Sus scrofa DYNC1H1 – Dynein cytoplasmic 1 heavy chain 1

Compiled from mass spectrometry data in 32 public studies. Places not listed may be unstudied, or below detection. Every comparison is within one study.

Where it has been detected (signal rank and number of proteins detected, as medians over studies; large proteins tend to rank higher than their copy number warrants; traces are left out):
  anterior pituitary cells	#18 of 6400 (1 study)
  granulosa cells	#26 of 3100 (1 study)
  endometrium	#38 of 5100 (1 study)
  caudate nucleus	#40 of 5100 (1 study)
  cerebral cortex	#48 of 4600 (1 study)
  IPEC-J2 cells	#44 of 2000 (1 study)
  IPEC-J2 cells (Sus scrofa with Salmonella enterica)	#51 of 2100 (1 study)
  lung upper lobe	#94 of 2900 (1 study)
  lung lower lobe	#100 of 3200 (1 study)
  duodenum	#150 of 3500 (1 study)
  jejunum	#160 of 3500 (1 study)
  airway leukocytes	#140 of 2400 (1 study)
  kidney	#160 of 3300 (1 study)
  jejunum	#110 of 1300 (1 study)
  cerebral cortex	#20 of 44 (1 study)
  jejunum (Sus scrofa domesticus with Porcine epidemic diarrhea virus)	#120 of 1300 (1 study)
  distal colon	#210 of 3200 (1 study)
  heart	#140 of 1400 (1 study)
  proximal colon	#250 of 3500 (1 study)
  small intestine submucosa	#160 of 1300 (1 study)
  stomach fundus	#280 of 2400 (1 study)
  lung	#380 of 4200 (2 studies, 150 to 600)
  cecum	#340 of 3500 (1 study)
  ileum	#340 of 3300 (1 study)
  pancreatic ductal organoids	#550 of 8300 (1 study)
  vocal fold	#250 of 1600 (1 study)
  stomach pylorus	#380 of 3000 (1 study)
  longissimus dorsi muscle	#580 of 5100 (1 study)
  pancreas	#710 of 6500 (2 studies, 670 to 750)
  breast	#490 of 2200 (1 study)
  lung	#560 of 2800 (2 studies, 550 to 570)
  heart left ventricle	#690 of 2400 (2 studies, 350 to 1000)
  liver	#1000 of 3700 (2 studies, 840 to 1200)
  skeletal muscle	#750 of 1900 (2 studies, 420 to 1100)
  heart	#860 of 2400 (1 study)
  glomerulus	#750 of 1400 (1 study)

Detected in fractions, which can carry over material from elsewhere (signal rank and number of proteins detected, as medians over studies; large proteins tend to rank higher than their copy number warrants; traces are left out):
  oviductal fluid, extracellular vesicles	#16 of 180 (1 study)
  kidney, cytosol	#100 of 1600 (1 study)
  gastric parietal cells, tubulovesicles	#140 of 2400 (1 study)
  breast, decellularized extracellular matrix	#150 of 1300 (1 study)
  gastric parietal cells, stimulation-associated vesicles	#230 of 2400 (1 study)
  liver, microsomes	#310 of 1600 (1 study)
  liver, microsomes	#460 of 1800 (1 study)